## Coiled-coil domain-containing protein 69 (Ccdc69) in Mus musculus

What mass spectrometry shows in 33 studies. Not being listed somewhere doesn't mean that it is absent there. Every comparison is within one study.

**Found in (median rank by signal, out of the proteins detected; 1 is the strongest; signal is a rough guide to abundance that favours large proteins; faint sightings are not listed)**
• 1-cell embryo; #740 of 2000 (2 studies, 480 to 1000)
• metaphase II oocytes; #810 of 1600 (1 study)
• MII oocytes; #1500 of 5200 (3 studies, 1200 to 2600)
• 2-cell embryo; #1200 of 1800 (2 studies, 940 to 1400)
• brown adipose tissue; #2500 of 6000 (5 studies, 980 to 4000)
• oocytes; #2100 of 3700 (1 study)
• Th2 cells; #3000 of 7200 (1 study)
• full-grown oocytes; #2000 of 3200 (2 studies, 1500 to 2500)
• mast cells; #3000 of 6600 (1 study)
• activated splenocytes; #2700 of 5000 (1 study)
• late 1-cell embryo; #3000 of 5200 (2 studies, 2400 to 3500)
• B cells; #3700 of 7500 (1 study)
• adipose tissue; #3500 of 6500 (1 study)
• aorta; #3100 of 4800 (1 study)
• subcutaneous adipose tissue; #4500 of 8700 (1 study)
• peritoneal macrophages; #3900 of 6800 (1 study)
• hematopoietic progenitor cells; #3900 of 6600 (1 study)
• visceral adipose tissue; #4800 of 8700 (1 study)
• CD4+ T cells; #4300 of 7100 (4 studies, 3400 to 5100)
• CD8+ T cells; #4400 of 6900 (2 studies, 4100 to 4700)
• cytotoxic T cells; #4400 of 6800 (2 studies, 4200 to 4500)
• hepatoma cells; #5300 of 8600 (1 study)

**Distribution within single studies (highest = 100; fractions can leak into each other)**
• 1-cell embryo 100, metaphase II oocytes 38, 2-cell embryo 21
• MII oocytes 100, late 1-cell embryo 58, late 2-cell embryo 35, 4-cell embryo 20, down to blastocyst 8

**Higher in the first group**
• B cells purified from lymph nodes of adult C57BL/6 mice | anti-CD40 (40 h) vs naive | 2.4x (n=3)
• B cells purified from lymph nodes of adult C57BL/6 mice | anti-IgM (40 h) vs naive | 2.7x (n=3)
• B cells purified from lymph nodes of adult C57BL/6 mice | anti-IgM + anti-CD40 (40 h) vs naive | 2.1x (n=3)
• inguinal white adipose tissue of adult male C57BL/6J mice | high-fat diet-induced obesity vs chow-fed control | 1.9x (n=5)
• subcutaneous white adipose tissue of male C57BL/6J mice | cold (5 °C) vs thermoneutral (30 °C), 3 weeks | 2.5x (n=5)

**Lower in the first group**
• primary B cells from mouse lymph nodes | activated vs naive | 2.1x (n=3)
• splenic CD23+ B cells from mice, purified and stimulated in vitro | TLR9 ligand added vs none, in wild-type B cells stimulated with anti-IgM and anti-CD40 | 1.3x (n=4)
• splenic CD23+ B cells from mice, purified and stimulated in vitro | TLR9 ligand added vs none, in Rock1 knockout B cells stimulated with anti-IgM and anti-CD40 | 1.4x (n=4)
• allograft tumors of mouse melanoma cells grown in C57BL/6 mice | Ndufs4 knockout vs non-targeting control | 1.6x (n=4)
• oocyte-like cells (mini-oocytes) induced in culture from mouse embryonic stem cells vs fully grown oocytes collected from ovaries of mice | 4F mini-oocytes (day 21) vs in vivo fully grown oocytes | 13x (n=3)
• skeletal muscle of C57BL/6N mice | CAG-TFAM overexpression vs control | 2.2x (n=4)

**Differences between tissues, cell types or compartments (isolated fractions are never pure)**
• Mus musculus T-cell blasts | TIS vs parental cell lysate | quantified only in CD4 TIS (n=3)
• Mus musculus T-cell blasts | TIS vs parental cell lysate | quantified only in CD8 TIS (n=3)
• Mus musculus T-cell blasts | exosomes vs parental cell lysate | quantified only in CD8 exosomes (n=3)